Small ribosomal subunit protein eS10B (RPS10B), Saccharomyces cerevisiae [P46784]

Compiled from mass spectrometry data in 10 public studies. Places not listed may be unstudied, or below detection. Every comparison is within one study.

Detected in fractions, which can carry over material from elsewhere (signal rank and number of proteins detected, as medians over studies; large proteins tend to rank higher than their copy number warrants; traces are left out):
- cultured cells, nucleus; rank 86 of 3400 (1 study)
- cultured cells, crude membranes; rank 300 of 3500 (1 study)
- cultured cells, vacuoles; rank 260 of 2000 (1 study)

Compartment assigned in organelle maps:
- ribosome; yeast cells

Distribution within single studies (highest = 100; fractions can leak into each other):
- fractions of cultured cells: crude membranes 100, whole 69, ER membranes, Rtn1 immunoisolation 15, carbonate-washed membranes 12

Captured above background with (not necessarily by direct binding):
- eGFP-Atg8 pull-down vs untagged control [anti-GFP pull-downs from rapamycin-treated Saccharomyces cerevisiae cells]: 3.4x (n=4)
- Prp43-TAP pull-down vs untagged control pull-down [TAP pull-downs from Saccharomyces cerevisiae BY4741 cells grown in YPD]: 12x (n=4)

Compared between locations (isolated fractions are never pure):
- Elo3-isolated ER membranes vs whole cell lysate [Saccharomyces cerevisiae cells expressing Elo3 bait grown in SCD complete medium]: 4.1x lower (n=3)
- Rtn1-isolated ER membranes vs whole cell lysate [Saccharomyces cerevisiae cells expressing Rtn1 bait grown in SCD complete medium]: 4.4x lower (n=3)

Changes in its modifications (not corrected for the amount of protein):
- S98 phosphorylation (P46784): rim15 deletion vs wild type, both treated with rapamycin for 1 h [Saccharomyces cerevisiae cells grown in synthetic dextrose complete medium]: 2x higher (n=3)
- S98 phosphorylation (P46784): rapamycin for 1 h vs untreated, in npr1 deletion cells [Saccharomyces cerevisiae cells grown in synthetic dextrose complete medium]: 3.6x higher (n=3)
- S98 phosphorylation (P46784): nitrogen starvation vs exponential growth, wild type [Saccharomyces cerevisiae wild-type cells grown in synthetic dextrose complete medium]: 6.1x higher (n=6)